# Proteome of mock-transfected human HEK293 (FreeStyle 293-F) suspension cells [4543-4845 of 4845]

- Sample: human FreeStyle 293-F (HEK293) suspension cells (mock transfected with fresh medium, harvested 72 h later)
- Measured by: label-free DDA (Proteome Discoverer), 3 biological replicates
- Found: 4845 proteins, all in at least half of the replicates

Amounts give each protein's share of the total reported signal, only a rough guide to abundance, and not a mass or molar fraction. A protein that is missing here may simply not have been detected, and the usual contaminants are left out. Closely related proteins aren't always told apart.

gene	description	share (ppm)	seen_in
MTNAP1	Mitochondrial nucleoid-associated protein 1	2.7	3/3
RAPH1	Ras-associated and pleckstrin homology domains-containing protein 1	2.7	3/3
RB1CC1	RB1-inducible coiled-coil protein 1	2.7	3/3
SALL2	Sal-like protein 2	2.7	3/3
GPC6	Glypican-6	2.7	3/3
CREG1	Protein CREG1	2.7	3/3
GTF2H2	General transcription factor IIH subunit 2	2.7	3/3
SULF2	Extracellular sulfatase Sulf-2	2.7	3/3
ERI1	3'-5' exoribonuclease 1	2.7	3/3
HS6ST2	Heparan-sulfate 6-O-sulfotransferase 2	2.7	3/3
GLE1	mRNA export factor GLE1	2.7	3/3
GSKIP	GSK3B-interacting protein	2.7	3/3
SENP2	Sentrin-specific protease 2	2.7	3/3
RBM7	RNA binding motif protein 7, isoform CRA_c	2.6	3/3
PTPN2	Tyrosine-protein phosphatase non-receptor type 2	2.6	3/3
CDHR1	Cadherin-related family member 1	2.6	3/3
HMGXB4	HMG domain-containing protein 4	2.6	3/3
GMPR	GMP reductase 1	2.6	3/3
NEMP1	Nuclear envelope integral membrane protein 1	2.6	2/3
CARS2	Probable cysteine--tRNA ligase, mitochondrial	2.6	3/3
CHST11	Carbohydrate sulfotransferase 11	2.6	3/3
CASP2	Caspase-2	2.6	3/3
MEGF8	Multiple epidermal growth factor-like domains protein 8	2.6	3/3
TSPAN6	Tetraspanin-6	2.6	3/3
PEX10	Peroxisome biogenesis factor 10	2.6	3/3
DHX37	Probable ATP-dependent RNA helicase DHX37	2.6	3/3
NPNT	Nephronectin	2.6	3/3
HERC2	E3 ubiquitin-protein ligase HERC2	2.6	2/3
PARN	Poly(A)-specific ribonuclease PARN	2.6	3/3
POLG	DNA polymerase subunit gamma-1	2.5	3/3
POP7	Ribonuclease P protein subunit p20	2.5	3/3
ARFGEF1	Brefeldin A-inhibited guanine nucleotide-exchange protein 1	2.5	3/3
SLC30A1	Proton-coupled zinc antiporter SLC30A1	2.5	3/3
B4GALT1	Beta-1,4-galactosyltransferase 1	2.5	3/3
ST3GAL1	CMP-N-acetylneuraminate-beta-galactosamide-alpha-2,3-sialyltransferase 1	2.5	3/3
SERPING1	Plasma protease C1 inhibitor	2.5	3/3
CCZ1B	Vacuolar fusion protein CCZ1 homolog B	2.5	3/3
FOXRED2	FAD-dependent oxidoreductase domain-containing protein 2	2.5	3/3
BMP2	Bone morphogenetic protein 2	2.5	3/3
CHST3	Carbohydrate sulfotransferase 3	2.5	3/3
FAM126A	Hyccin	2.5	3/3
TRIM47	E3 ubiquitin-protein ligase TRIM47	2.5	3/3
HSPA12A	Heat shock 70 kDa protein 12A	2.5	3/3
DLGAP4	Disks large-associated protein 4	2.5	3/3
SVEP1	Sushi, von Willebrand factor type A, EGF and pentraxin domain-containing protein 1	2.5	2/3
RNF10	E3 ubiquitin-protein ligase RNF10	2.5	3/3
TRMT10A	tRNA methyltransferase 10 homolog A	2.5	3/3
ABT1	Activator of basal transcription 1	2.5	2/3
C1orf50	Uncharacterized protein C1orf50	2.4	3/3
GGA3	ADP-ribosylation factor-binding protein GGA3	2.4	3/3
RIOK2	Serine/threonine-protein kinase RIO2	2.4	3/3
PLCG2	1-phosphatidylinositol 4,5-bisphosphate phosphodiesterase gamma-2	2.4	3/3
MDK	Midkine	2.4	3/3
WDR73	Integrator complex assembly factor WDR73	2.4	3/3
COG8	Conserved oligomeric Golgi complex subunit 8	2.3	2/3
TBC1D2B	TBC1 domain family member 2B	2.3	3/3
APOBEC3C	DNA dC->dU-editing enzyme APOBEC-3C	2.3	3/3
CDK2AP1	Cyclin-dependent kinase 2-associated protein 1	2.3	3/3
ZNF316	Zinc finger protein 316	2.3	3/3
PHC1	Polyhomeotic-like protein 1	2.3	3/3
ST3GAL4	CMP-N-acetylneuraminate-beta-galactosamide-alpha-2,3-sialyltransferase 4	2.3	2/3
NFX1	Transcriptional repressor NF-X1	2.3	2/3
KIF7	Kinesin-like protein KIF7	2.3	3/3
SEPHS2	Selenide, water dikinase 2	2.3	3/3
PATL1	Protein PAT1 homolog 1	2.3	3/3
CLASRP	CLK4-associating serine/arginine-rich protein	2.3	3/3
ZEB1	Zinc finger E-box-binding homeobox 1	2.3	2/3
EMC10	ER membrane protein complex subunit 10	2.2	3/3
HLA-B	HLA class I histocompatibility antigen, B alpha chain	2.2	3/3
TAF12	Transcription initiation factor TFIID subunit 12	2.2	3/3
MTFR1L	Mitochondrial fission regulator 1-like	2.2	3/3
SNX17	Sorting nexin-17	2.2	3/3
ACOT8	Acyl-coenzyme A thioesterase 8	2.2	3/3
AURKA	Aurora kinase A	2.2	3/3
ARL6	ADP-ribosylation factor-like protein 6	2.2	3/3
BORCS6	BLOC-1-related complex subunit 6	2.2	2/3
ANAPC4	Anaphase-promoting complex subunit 4	2.2	3/3
ZMIZ2	Zinc finger MIZ domain-containing protein 2	2.2	3/3
BRPF1	Peregrin	2.2	3/3
SNX8	Sorting nexin-8	2.2	3/3
AKT3	Non-specific serine/threonine protein kinase	2.1	3/3
NOTCH3	Neurogenic locus notch homolog protein 3	2.1	3/3
UBL7	Ubiquitin-like protein 7	2.1	2/3
INTS5	Integrator complex subunit 5	2.1	3/3
DIP2A	Disco-interacting protein 2 homolog A	2.1	2/3
NLRX1	NLR family member X1	2.1	3/3
IFT81	Intraflagellar transport protein 81 homolog	2.1	3/3
MOXD1	DBH-like monooxygenase protein 1	2.1	3/3
BRAP	BRCA1-associated protein	2.1	3/3
DSC2	Desmocollin-2	2.1	3/3
CDH1	Cadherin-1	2.1	2/3
SV2A	Synaptic vesicle glycoprotein 2A	2.1	3/3
DERPC	Decreased expression in renal and prostate cancer protein	2.1	3/3
MPHOSPH8	M-phase phosphoprotein 8	2.1	3/3
AIF1L	Allograft inflammatory factor 1-like	2.1	3/3
EML1	Echinoderm microtubule-associated protein-like 1	2.1	3/3
ARID3A	AT-rich interactive domain-containing protein 3A	2.1	3/3
PCTP	Phosphatidylcholine transfer protein	2.1	3/3
H6PD	GDH/6PGL endoplasmic bifunctional protein	2.1	3/3
CDK8	Cyclin-dependent kinase 8	2.1	3/3
RAB11FIP5	Rab11 family-interacting protein 5	2.1	2/3
PAN2	PAN2-PAN3 deadenylation complex catalytic subunit PAN2	2	3/3
MRPS33	28S ribosomal protein S33, mitochondrial	2	3/3
C2CD2L	Phospholipid transfer protein C2CD2L	2	3/3
GALNT12	Polypeptide N-acetylgalactosaminyltransferase 12	2	3/3
WDR45	WD repeat domain phosphoinositide-interacting protein 4	2	3/3
C1orf198	Uncharacterized protein C1orf198	2	3/3
PCDHGC3	Protocadherin gamma-C3	2	3/3
GLI3	Transcriptional activator GLI3	2	2/3
PTPN13	Tyrosine-protein phosphatase non-receptor type 13	2	3/3
EML3	Echinoderm microtubule-associated protein-like 3	2	3/3
GAN	Gigaxonin	2	3/3
NFKBIB	NF-kappa-B inhibitor beta	2	3/3
GDAP2	Ganglioside-induced differentiation-associated protein 2	2	2/3
TRAPPC13	Trafficking protein particle complex subunit 13	1.9	2/3
ITSN2	Intersectin-2	1.9	3/3
ACADS	Short-chain-specific acyl-CoA dehydrogenase, mitochondrial	1.9	3/3
SMG7	Protein SMG7	1.9	3/3
RABGEF1	Rab5 GDP/GTP exchange factor	1.9	3/3
ARSA	Arylsulfatase A	1.9	3/3
YTHDF1	YTH domain-containing family protein 1	1.9	3/3
ECD	Protein ecdysoneless homolog	1.9	3/3
TASOR	Protein TASOR	1.9	3/3
DNAJB6	DnaJ homolog subfamily B member 6	1.9	2/3
PAMR1	Inactive serine protease PAMR1	1.9	2/3
KCTD3	BTB/POZ domain-containing protein KCTD3	1.8	3/3
UBAC2	Ubiquitin-associated domain-containing protein 2	1.8	3/3
HMMR	Hyaluronan mediated motility receptor	1.8	3/3
LRP6	Low-density lipoprotein receptor-related protein 6	1.8	2/3
UROS	Hydroxymethylbilane hydrolyase [cyclizing]	1.8	3/3
PPP2R2D	Serine/threonine-protein phosphatase 2A 55 kDa regulatory subunit B delta isoform	1.8	3/3
ADAMTS9	A disintegrin and metalloproteinase with thrombospondin motifs 9	1.8	2/3
RFX1	MHC class II regulatory factor RFX1	1.8	2/3
TP53BP2	Apoptosis-stimulating of p53 protein 2	1.8	3/3
MVB12A	Multivesicular body subunit 12A	1.8	2/3
UNC5C	Netrin receptor UNC5C	1.8	3/3
KHDRBS3	KH domain-containing, RNA-binding, signal transduction-associated protein 3	1.8	3/3
SPINDOC	Spindlin interactor and repressor of chromatin-binding protein	1.8	3/3
PODXL2	Podocalyxin-like protein 2	1.8	3/3
PRR3	Proline-rich protein 3	1.8	3/3
LRP1	Prolow-density lipoprotein receptor-related protein 1	1.8	3/3
IGDCC3	Immunoglobulin superfamily DCC subclass member 3	1.7	3/3
SLU7	Pre-mRNA-splicing factor SLU7	1.7	3/3
PLPP6	Polyisoprenoid diphosphate/phosphate phosphohydrolase PLPP6	1.7	3/3
ITGAV	Integrin alpha-V	1.7	3/3
SUSD5	Sushi domain-containing protein 5	1.7	3/3
ARHGEF12	Rho guanine nucleotide exchange factor 12	1.7	3/3
C11orf68	UPF0696 protein C11orf68	1.7	3/3
STK11IP	Serine/threonine-protein kinase 11-interacting protein	1.7	3/3
SLC12A9	Solute carrier family 12 member 9	1.7	3/3
RPUSD2	Pseudouridylate synthase RPUSD2	1.7	2/3
PTPRD	Receptor-type tyrosine-protein phosphatase delta	1.7	2/3
ZNF622	Cytoplasmic 60S subunit biogenesis factor ZNF622	1.7	3/3
MRTFB	Myocardin-related transcription factor B	1.7	3/3
FAM76B	Protein FAM76B	1.7	2/3
RP9	Retinitis pigmentosa 9 protein	1.7	2/3
DYNC2LI1	Cytoplasmic dynein 2 light intermediate chain 1	1.7	3/3
EP400	E1A-binding protein p400	1.7	3/3
CDC42EP1	Cdc42 effector protein 1	1.7	2/3
COL26A1	Collagen alpha-1(XXVI) chain	1.7	3/3
COBLL1	Cordon-bleu protein-like 1	1.7	3/3
SH3KBP1	SH3 domain-containing kinase-binding protein 1	1.7	3/3
COL5A2	Collagen alpha-2(V) chain	1.7	3/3
ST6GAL1	Beta-galactoside alpha-2,6-sialyltransferase 1	1.6	3/3
TTC39A	Tetratricopeptide repeat protein 39A	1.6	3/3
PDGFD	Platelet-derived growth factor D	1.6	3/3
ARHGEF5	Rho guanine nucleotide exchange factor 5	1.6	2/3
VIPAS39	Spermatogenesis-defective protein 39 homolog	1.6	3/3
CDK13	Cyclin-dependent kinase 13	1.6	3/3
SNIP1	Smad nuclear-interacting protein 1	1.6	3/3
ATG13	Autophagy-related protein 13	1.6	3/3
DMAP1	DNA methyltransferase 1-associated protein 1	1.6	3/3
METTL13	eEF1A lysine and N-terminal methyltransferase	1.6	3/3
COG6	Conserved oligomeric Golgi complex subunit 6	1.6	2/3
TMEM132A	Transmembrane protein 132A	1.6	3/3
TARBP1	tRNA (guanosine(18)-2'-O)-methyltransferase TARBP1	1.6	3/3
MMP11	Stromelysin-3	1.6	3/3
PTPRJ	Protein-tyrosine-phosphatase	1.6	3/3
KTI12	Protein KTI12 homolog	1.6	3/3
POTEI	POTE ankyrin domain family member I	1.6	3/3
FPGT	Fucose-1-phosphate guanylyltransferase	1.6	2/3
KIF14	Kinesin-like protein KIF14	1.6	3/3
PATZ1	POZ-, AT hook-, and zinc finger-containing protein 1	1.5	3/3
TRIO	Triple functional domain protein	1.5	3/3
S100A9	Protein S100-A9	1.5	3/3
RINT1	RAD50-interacting protein 1	1.5	3/3
ADAM22	Disintegrin and metalloproteinase domain-containing protein 22	1.5	3/3
UGT8	2-hydroxyacylsphingosine 1-beta-galactosyltransferase	1.5	2/3
GALC	Galactocerebrosidase	1.5	3/3
ZMYND8	Protein kinase C-binding protein 1	1.5	3/3
USP8	Ubiquitin carboxyl-terminal hydrolase 8	1.4	2/3
PSMC3IP	Homologous-pairing protein 2 homolog	1.4	3/3
IGSF10	Immunoglobulin superfamily member 10	1.4	3/3
TADA3	Transcriptional adapter 3	1.4	3/3
B4GALT7	Beta-1,4-galactosyltransferase 7	1.4	3/3
RANBP10	Ran-binding protein 10	1.4	3/3
ROBO1	Roundabout homolog 1	1.4	3/3
LRCH3	DISP complex protein LRCH3	1.4	3/3
GRN	Progranulin	1.4	3/3
MASTL	Serine/threonine-protein kinase greatwall	1.4	3/3
ST3GAL6	Type 2 lactosamine alpha-2,3-sialyltransferase	1.4	3/3
LTBP1	Latent-transforming growth factor beta-binding protein 1	1.4	3/3
CAT	Catalase	1.4	2/3
OSBPL1A	Oxysterol-binding protein-related protein 1	1.4	3/3
BMS1	Ribosome biogenesis protein BMS1 homolog	1.3	3/3
ERCC1	DNA excision repair protein ERCC-1	1.3	3/3
PRMT6	Protein arginine N-methyltransferase 6	1.3	2/3
ASAP1	Arf-GAP with SH3 domain, ANK repeat and PH domain-containing protein 1	1.3	3/3
GALNT4	Polypeptide N-acetylgalactosaminyltransferase 4	1.3	2/3
MAN1C1	Mannosyl-oligosaccharide 1,2-alpha-mannosidase IC	1.3	2/3
RAD51C	DNA repair protein RAD51 homolog 3	1.3	3/3
HS1BP3	HCLS1-binding protein 3	1.3	2/3
TENM3	Teneurin-3	1.3	2/3
ERVMER34-1	Endogenous retroviral envelope protein HEMO	1.3	2/3
B4GALT2	Beta-1,4-galactosyltransferase 2	1.3	2/3
PCDH9	PCDH9 protein	1.2	2/3
MED14	Mediator of RNA polymerase II transcription subunit 14	1.2	3/3
EMILIN2	EMILIN-2	1.2	2/3
BMP8B	Bone morphogenetic protein 8B	1.2	2/3
POFUT2	GDP-fucose protein O-fucosyltransferase 2	1.2	3/3
VPS50	Syndetin	1.2	2/3
MTA3	Metastasis-associated protein MTA3	1.2	3/3
AGAP1	Arf-GAP with GTPase, ANK repeat and PH domain-containing protein 1	1.2	2/3
PDE5A	cGMP-specific 3',5'-cyclic phosphodiesterase	1.2	2/3
BAZ2A	Bromodomain adjacent to zinc finger domain protein 2A	1.2	3/3
NFKB2	Nuclear factor NF-kappa-B p100 subunit	1.2	2/3
COL4A1	Collagen alpha-1(IV) chain	1.2	2/3
MCAT	Malonyl-CoA-acyl carrier protein transacylase, mitochondrial	1.1	2/3
POLR2J	DNA-directed RNA polymerase II subunit RPB11-a	1.1	2/3
ADGRL1	Adhesion G protein-coupled receptor L1	1.1	2/3
TOP3A	DNA topoisomerase 3-alpha	1.1	3/3
ZDHHC5	Palmitoyltransferase ZDHHC5	1.1	3/3
APOL2	Apolipoprotein L2	1.1	2/3
STK38L	Serine/threonine-protein kinase 38-like	1.1	3/3
TGOLN2	Trans-Golgi network integral membrane protein 2	1.1	2/3
COG3	Conserved oligomeric Golgi complex subunit 3	1.1	3/3
GGACT	Gamma-glutamylaminecyclotransferase	1.1	2/3
PPIL2	RING-type E3 ubiquitin-protein ligase PPIL2	1	2/3
MAN2A2	Alpha-mannosidase 2x	1	3/3
ADAMTS3	A disintegrin and metalloproteinase with thrombospondin motifs 3	1	2/3
UTP4	U3 small nucleolar RNA-associated protein 4 homolog	1	3/3
MCAM	Cell surface glycoprotein MUC18	1	2/3
NTHL1	Endonuclease III-like protein 1	1	2/3
LDB1	LIM domain-binding protein 1	1	2/3
WNT11	Protein Wnt-11	1	3/3
MCC	Colorectal mutant cancer protein	0.98	2/3
ATF6B	Cyclic AMP-dependent transcription factor ATF-6 beta	0.98	2/3
AFF4	AF4/FMR2 family member 4	0.97	2/3
UTP14A	U3 small nucleolar RNA-associated protein 14 homolog A	0.97	3/3
BAIAP2	Brain-specific angiogenesis inhibitor 1-associated protein 2	0.96	2/3
MICB	MHC class I polypeptide-related sequence B	0.94	2/3
ADAMTS19	A disintegrin and metalloproteinase with thrombospondin motifs 19	0.93	3/3
HIRA	Protein HIRA	0.93	3/3
KIF15	Kinesin-like protein KIF15	0.92	2/3
TUT1	RNA-binding motif protein 21	0.92	2/3
EVL	Ena/VASP-like protein	0.92	3/3
ZBED1	E3 SUMO-protein ligase ZBED1	0.91	3/3
FBXO7	F-box only protein 7	0.9	2/3
THADA	tRNA (32-2'-O)-methyltransferase regulator THADA	0.9	3/3
MORC3	MORC family CW-type zinc finger protein 3	0.89	2/3
CCN1	CCN family member 1	0.89	2/3
NADSYN1	Glutamine-dependent NAD(+) synthetase	0.88	2/3
PRR12	Proline-rich protein 12	0.86	2/3
FKRP	Ribitol 5-phosphate transferase FKRP	0.86	2/3
MALT1	Mucosa-associated lymphoid tissue lymphoma translocation protein 1	0.85	2/3
ACPL2	2-phosphoxylose phosphatase 1	0.84	3/3
NFRKB	Nuclear factor related to kappa-B-binding protein	0.83	2/3
GAL	Galanin peptides	0.83	2/3
TAF5L	TAF5-like RNA polymerase II p300/CBP-associated factor-associated factor 65 kDa subunit 5L	0.81	2/3
DPY30	Protein dpy-30 homolog	0.81	3/3
ZNF384	Zinc finger protein 384	0.81	2/3
DDX55	ATP-dependent RNA helicase DDX55	0.8	2/3
CDH3	Cadherin-3	0.8	2/3
LNPEP	Leucyl-cystinyl aminopeptidase	0.8	3/3
BCL10	B-cell lymphoma/leukemia 10	0.8	2/3
ECM1	Extracellular matrix protein 1	0.8	2/3
CAMK1D	Calcium/calmodulin-dependent protein kinase type 1D	0.79	2/3
FAM171A1	Protein FAM171A1	0.79	2/3
MAP3K4	Mitogen-activated protein kinase kinase kinase 4	0.79	2/3
HSPA1L	Heat shock 70 kDa protein 1-like	0.75	2/3
ACTR5	Actin-related protein 5	0.74	2/3
LETMD1	LETM1 domain-containing protein 1	0.73	2/3
CHST12	Carbohydrate sulfotransferase 12	0.72	2/3
TFPI	Tissue factor pathway inhibitor	0.71	3/3
CAMSAP2	Calmodulin-regulated spectrin-associated protein 2	0.7	3/3
EARS2	Nondiscriminating glutamyl-tRNA synthetase EARS2, mitochondrial	0.68	2/3
MB21D2	Nucleotidyltransferase MB21D2	0.67	2/3
SC5D	Lathosterol oxidase	0.66	3/3
DRAXIN	Draxin	0.64	2/3
METRNL	Meteorin-like protein	0.64	2/3
LUM	Lumican	0.59	3/3
PTX3	Pentraxin-related protein PTX3	0.58	2/3
POLR2D	DNA-directed RNA polymerase II subunit RPB4	0.56	2/3
COL19A1	Collagen alpha-1(XIX) chain	0.53	2/3
SMARCAL1	SWI/SNF-related matrix-associated actin-dependent regulator of chromatin subfamily A-like protein 1	0.5	3/3
DHX34	Probable ATP-dependent RNA helicase DHX34	0.5	2/3
BCHE	Carboxylic ester hydrolase	0.49	2/3
PRSS12	Neurotrypsin	0.48	2/3
MICAL3	[F-actin]-monooxygenase MICAL3	0.48	2/3
TOR2A	Torsin-2A	0.47	2/3
HMGCR	3-hydroxy-3-methylglutaryl-coenzyme A reductase	0.42	2/3
COG1	Conserved oligomeric Golgi complex subunit 1	0.41	2/3
IDS	Iduronate 2-sulfatase (Hunter syndrome), isoform CRA_e	0.37	2/3